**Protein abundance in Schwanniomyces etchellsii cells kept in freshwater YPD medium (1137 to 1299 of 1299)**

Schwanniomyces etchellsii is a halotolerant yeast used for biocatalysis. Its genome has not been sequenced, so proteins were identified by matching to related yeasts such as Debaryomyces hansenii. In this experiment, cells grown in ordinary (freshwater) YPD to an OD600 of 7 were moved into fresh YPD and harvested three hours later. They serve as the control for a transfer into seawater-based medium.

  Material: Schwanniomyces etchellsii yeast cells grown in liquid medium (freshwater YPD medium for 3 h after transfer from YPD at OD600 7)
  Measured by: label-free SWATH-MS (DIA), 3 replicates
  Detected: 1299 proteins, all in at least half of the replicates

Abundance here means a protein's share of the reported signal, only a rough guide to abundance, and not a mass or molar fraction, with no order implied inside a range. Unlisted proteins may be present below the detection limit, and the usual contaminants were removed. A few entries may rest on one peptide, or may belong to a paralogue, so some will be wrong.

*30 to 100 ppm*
gene,protein,matched_species
ADE17,Bifunctional phosphoribosylaminoimidazolecarboxamide formyltransferase/IMP cyclohydrolase,Candida albicans
CANTEDRAFT_112109,Superoxide dismutase,Candida tenuis
CANTEDRAFT_112482,Proteasome subunit alpha type,Candida tenuis
CANTEDRAFT_112648,Inactive metallocarboxypeptidase ECM14,Candida tenuis
CANTEDRAFT_116360,BAR-domain-containing protein,Candida tenuis
CENPK1137D_1730,AP-1 complex subunit gamma,Saccharomyces cerevisiae
CLUG_00086,Cerevisin,Clavispora lusitaniae
CLUG_00656,ribose-phosphate diphosphokinase,Clavispora lusitaniae
CLUG_01797,Signal recognition particle receptor subunit alpha homolog,Clavispora lusitaniae
CLUG_04349,Large ribosomal subunit protein uL3m,Clavispora lusitaniae
CORT_0A00920,Mci4 NADH-ubiquinone dehydrogenase,Candida orthopsilosis
CTRG_03717,Rab GDP dissociation inhibitor,Candida tropicalis
DEHA2A11220g,DEHA2A11220p,Debaryomyces hansenii
DEHA2E11748g,DEHA2E11748p,Debaryomyces hansenii
DEHA2F26092g,Large ribosomal subunit protein mL44,Debaryomyces hansenii
DEHA2G09504g,"3,4-dihydroxy-2-butanone 4-phosphate synthase",Debaryomyces hansenii
ERB1,Ribosome biogenesis protein ERB1,Saccharomyces arboricola
G210_0112,DNA-directed RNA polymerase subunit,Candida maltosa
G210_4211,"Bifunctional purine biosynthetic protein (Phosphoribosylamine-glycine ligase/phosphoribosylformylglycinamidine cyclo-ligase), putative",Candida maltosa
I2JZ23,,
KLTH0A05302g,KLTH0A05302p,Lachancea thermotolerans
MIS11,"C-1-tetrahydrofolate synthase, cytoplasmic",Candida albicans
MPUL0B05600,"General amino acid transporter, YAT family",Metschnikowia aff.
PGUG_01598,[NU+] prion formation protein 1,Meyerozyma guilliermondii
PGUG_02743,"Tryptophan--tRNA ligase, cytoplasmic",Meyerozyma guilliermondii
PICST_57761,Pantothenate kinase,Scheffersomyces stipitis
Piso0_001360,CCT-beta,Pichia sorbitophila
TOS1,"glucan endo-1,3-beta-D-glucosidase",Candida parapsilosis
TPHA0A01070,Imidazoleglycerol-phosphate dehydratase,Tetrapisispora phaffii

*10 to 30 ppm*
gene_or_accession,description,matched_species
A0A0K0V6C3,3-isopropylmalate dehydrogenase,Saccharomycopsis fibuligera
A0A510NXG3,,
A0A510NZA9,,
A0A510P1Y2,,
A0A510P5Z5,,
A0A512U7Y3,,
A0A512UAM1,,
A0A512UCH5,,
A0A512UGV3,,
A0A512UHN7,,
A0A512UMK8,,
A0A512UMN5,,
A0A512UP42,,
AGOS_ACL181C,"1,3-beta-glucan synthase",Eremothecium gossypii
ASN1,asparagine synthase (glutamine-hydrolyzing),Scheffersomyces stipitis
B5TYI1,Xylitol dehydrogenase,Scheffersomyces shehatae
B9J08_004375,Phosphoglycerate mutase,Candidozyma auris
BN7_2032,"Homoaconitase, mitochondrial",Wickerhamomyces ciferrii
BOH78_4416,NADPH--cytochrome P450 reductase,Pichia kudriavzevii
BON22_3843,H/ACA ribonucleoprotein complex subunit CBF5,Cyberlindnera fabianii
BRENAR_LOCUS2744,V-type proton ATPase catalytic subunit A,Brettanomyces naardenensis
C5L36_0C07070,Vacuolar protein sorting-associated protein 1,Pichia kudriavzevii
CAGL0I08327g,Eukaryotic translation initiation factor 2 subunit gamma,Candida glabrata
CANINC_001613,"1,3-beta-glucan synthase",Pichia inconspicua
CANTEDRAFT_129253,Rho-GAP domain-containing protein,Candida tenuis
CANTEDRAFT_134131,Ubiquitin-domain-containing protein,Candida tenuis
CANTEDRAFT_98543,Pyruvate decarboxylase,Candida tenuis
CAWG_00805,RHO GTPase-activating protein RGD1,Candida albicans
CAWG_05857,Ribosome quality control complex subunit 1,Candida albicans
CLUG_00367,FACT complex subunit,Clavispora lusitaniae
CLUG_00666,leucine--tRNA ligase,Clavispora lusitaniae
CLUG_00993,Translation initiation factor IF2/IF5 domain-containing protein,Clavispora lusitaniae
CLUG_02542,Pyruvate carboxylase,Clavispora lusitaniae
CLUG_03849,2-oxoglutarate reductase,Clavispora lusitaniae
CLUG_04138,Uncharacterized protein,Clavispora lusitaniae
CLUG_04257,NADH:ubiquinone reductase (non-electrogenic),Clavispora lusitaniae
CORT_0A03050,protein-serine/threonine phosphatase,Candida orthopsilosis
CORT_0B00530,Superoxide dismutase [Cu-Zn],Candida orthopsilosis
CORT_0B02120,Vacuolar protein sorting-associated protein 4,Candida orthopsilosis
CORT_0B05700,valine--tRNA ligase,Candida orthopsilosis
CORT_0B09540,ArsA/GET3 Anion-transporting ATPase-like domain-containing protein,Candida orthopsilosis
CPAR2_207000,phosphopyruvate hydratase,Candida parapsilosis
CTRG_00338,Tyrosine--tRNA ligase,Candida tropicalis
CTRG_05570,fructose-bisphosphatase,Candida tropicalis
CYBJADRAFT_149771,Uncharacterized protein,Cyberlindnera jadinii
D6C78_01757,Sulfite reductase [NADPH] subunit beta,Aureobasidium pullulans
DEHA2A05192g,DEHA2A05192p,Debaryomyces hansenii
DEHA2A07480g,anthranilate synthase,Debaryomyces hansenii
DEHA2C02750g,DEHA2C02750p,Debaryomyces hansenii
DEHA2D14828g,DEHA2D14828p,Debaryomyces hansenii
DEHA2E13926g,DEHA2E13926p,Debaryomyces hansenii
DEHA2F02156g,Small nuclear ribonucleoprotein Sm D2,Debaryomyces hansenii
DEHA2F03740g,Large ribosomal subunit protein uL11m,Debaryomyces hansenii
DEHA2F10736g,"Protein ARG5,6, mitochondrial",Debaryomyces hansenii
DEHA2F13596g,DEHA2F13596p,Debaryomyces hansenii
DEHA2F20086g,DEHA2F20086p,Debaryomyces hansenii
DEHA2F23760g,DNA-directed RNA polymerase subunit,Debaryomyces hansenii
DEHA2F25278g,Probable electron transfer flavoprotein subunit alpha,Debaryomyces hansenii
DEHA2G04136g,26S proteasome regulatory subunit 6B homolog,Debaryomyces hansenii
DEHA2G18810g,DEHA2G18810p,Debaryomyces hansenii
ENA1,P-type Na(+) transporter,Debaryomyces hansenii
G210_0493,Isocitrate dehydrogenase [NADP],Candida maltosa
G210_0888,glycerol kinase,Candida maltosa
G210_3204,Cys-Gly metallodipeptidase DUG1,Candida maltosa
G210_3788,P-type Na(+) transporter,Candida maltosa
G210_4510,enoyl-[acyl-carrier-protein] reductase,Candida maltosa
HPODL_00672,"Serine--tRNA ligase, cytoplasmic",Ogataea parapolymorpha
HPODL_02867,Carbamoyl phosphate synthase arginine-specific large chain,Ogataea parapolymorpha
I7A0A5,DNA-directed RNA polymerase subunit,Babjeviella inositovora
KAFR0B02640,Pyruvate dehydrogenase E1 component subunit alpha,Kazachstania africana
KLLA0_F22385g,5'-3' exoribonuclease 1,Kluyveromyces lactis
KLTH0C06556g,KLTH0C06556p,Lachancea thermotolerans
KNAG0I02300,Small ribosomal subunit protein uS4m,Huiozyma naganishii
LELG_02020,Mannosyl-oligosaccharide glucosidase,Lodderomyces elongisporus
LELG_03617,GTP-binding protein ypt5,Lodderomyces elongisporus
LELG_05016,histidine kinase,Lodderomyces elongisporus
LELG_05366,E2 ubiquitin-conjugating enzyme,Lodderomyces elongisporus
leuA,2-isopropylmalate synthase,Aeromonas molluscorum
MDH1,Malate dehydrogenase,Scheffersomyces stipitis
MMS2,Ubiquitin-conjugating enzyme variant MMS2,Kluyveromyces marxianus
MPUL0A08690,Golgi phosphoprotein 3,Metschnikowia aff.
NDAI0E03330,tRNA (guanine-N(7)-)-methyltransferase,Naumovozyma dairenensis
PCK1,Phosphoenolpyruvate carboxykinase (ATP),Candida dubliniensis
PGUG_01759,OBG-type G domain-containing protein,Meyerozyma guilliermondii
PGUG_01904,Carbonic anhydrase,Meyerozyma guilliermondii
PGUG_02000,DNA/pantothenate metabolism flavoprotein C-terminal domain-containing protein,Meyerozyma guilliermondii
PGUG_02409,Mitochondrial thiamine pyrophosphate carrier 1,Meyerozyma guilliermondii
PGUG_04754,Synaptobrevin homolog YKT6,Meyerozyma guilliermondii
PICST_82538,NADH-ubiquinone oxidoreductase,Scheffersomyces stipitis
Piso0_000091,GTP cyclohydrolase 1,Pichia sorbitophila
Piso0_002005,GTPase-activating protein GYP5,Pichia sorbitophila
Piso0_002162,Autophagy-related protein,Pichia sorbitophila
Piso0_003416,Adenylosuccinate synthetase,Pichia sorbitophila
Piso0_003534,Mitochondrial import inner membrane translocase subunit,Pichia sorbitophila
Piso0_003887,Translocase of outer membrane 40 kDa subunit,Pichia sorbitophila
Piso0_004565,Coatomer subunit beta',Pichia sorbitophila
Piso0_004923,Piso0_004923 protein,Pichia sorbitophila
Piso0_005174,Piso0_005174 protein,Pichia sorbitophila
Piso0_005188,Pyruvate carboxylase,Pichia sorbitophila
Piso0_005561,Adenylyl-sulfate kinase,Pichia sorbitophila
R9XDR8,,
S6E0L1,,
S6E2X7,,
SAH1,adenosylhomocysteinase,Lipomyces anomalus
SAM2,S-adenosylmethionine synthase,Wickerhamomyces ciferrii
SOL2,6-phosphogluconolactonase-like protein,Scheffersomyces stipitis
SUP45,Transcriptional release factor (ERF1),Scheffersomyces stipitis
TBLA0D03900,Iron-sulfur cluster assembly protein,Henningerozyma blattae
TDEL0D02380,Ribosomal RNA-processing protein 44,Torulaspora delbrueckii
TDEL0D02510,"NADPH:adrenodoxin oxidoreductase, mitochondrial",Torulaspora delbrueckii
WICANDRAFT_81610,Peptidyl-prolyl cis-trans isomerase,Wickerhamomyces anomalus
YALI0_F09603g,S-(hydroxymethyl)glutathione dehydrogenase,Yarrowia lipolytica

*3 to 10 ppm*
id,name,organism
A0A512UII7,,
A0A512UPB0,,
AW171_hschr74466,HGR090Wp,Eremothecium sinecaudum
CAGL0L07788g,BAR domain-containing protein,Candida glabrata
CANTEDRAFT_125990,non-specific serine/threonine protein kinase,Candida tenuis
Cd36_13100,"High-affinity iron permease, putative",Candida dubliniensis
CLUG_04038,Polyadenylate-binding protein,Clavispora lusitaniae
CORT_0A11600,Phosphoribosyltransferase domain-containing protein,Candida orthopsilosis
CORT_0D06720,"Cdc53 cullin, a scaffold subunit of the SCF ubiquitin-ligase complexes",Candida orthopsilosis
D0859_11402,Aldehyde dehydrogenase,Hortaea werneckii
DEHA2F20900g,DEHA2F20900p,Debaryomyces hansenii
G210_3326,Phosphatidate cytidylyltransferase,Candida maltosa
GND2,"6-phosphogluconate dehydrogenase, decarboxylating",Wickerhamomyces ciferrii
I2JWL3,,
LELG_02655,"Cytochrome b-c1 complex subunit Rieske, mitochondrial",Lodderomyces elongisporus
MPUL0E03820,ATP synthase subunit beta,Metschnikowia aff.
PEX30,Peroxisomal membrane protein PEX30,Kluyveromyces marxianus
PGUG_01732,Band 7 domain-containing protein,Meyerozyma guilliermondii
PGUG_04670,Histidine kinase/HSP90-like ATPase domain-containing protein,Meyerozyma guilliermondii
Piso0_001829,Piso0_001829 protein,Pichia sorbitophila
Piso0_003136,Piso0_003136 protein,Pichia sorbitophila

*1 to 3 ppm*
symbol,name
Piso0_005835,Argininosuccinate synthase